## FH – Fumarate hydratase, mitochondrial in Gallus gallus

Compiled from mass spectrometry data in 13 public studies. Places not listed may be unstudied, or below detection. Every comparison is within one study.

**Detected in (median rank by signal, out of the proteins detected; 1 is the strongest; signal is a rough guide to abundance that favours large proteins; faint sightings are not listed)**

  skeletal muscle | rank 68 of 1000 (1 study)
  liver | rank 120 of 3300 (2 studies, 47 to 200)
  DT40 cells | rank 280 of 5100 (2 studies, 190 to 360)
  chondrogenic micromass culture | rank 440 of 5900 (1 study)
  breast muscle | rank 190 of 840 (2 studies, 180 to 200)
  bursa of Fabricius (Gallus gallus with Reticuloendotheliosis virus) | rank 540 of 5600 (1 study)
  embryonic fibroblasts | rank 440 of 2300 (1 study)
  brain | rank 740 of 6300 (1 study)
  midbrain | rank 970 of 5800 (1 study)

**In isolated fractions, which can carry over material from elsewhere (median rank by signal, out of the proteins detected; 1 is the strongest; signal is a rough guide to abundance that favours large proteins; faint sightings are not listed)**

  pectoralis major muscle, sarcoplasmic reticulum | rank 210 of 1700 (1 study)
  DT40 cells, chromatin | rank 1100 of 4200 (1 study)

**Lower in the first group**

  chondrogenic micromass cultures from chicken embryonic limb bud chondroprogenitor cells | day 15 vs day 1 of chondrogenic culture | 2.9-fold (n=3)
  chondrogenic micromass cultures from chicken embryonic limb bud chondroprogenitor cells | day 6 vs day 1 of chondrogenic culture | 3.9-fold (n=3)

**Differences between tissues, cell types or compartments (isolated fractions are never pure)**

  Gallus gallus embryo cells | migrasomes (trypsin) vs cell body | 2.3-fold higher (n=2)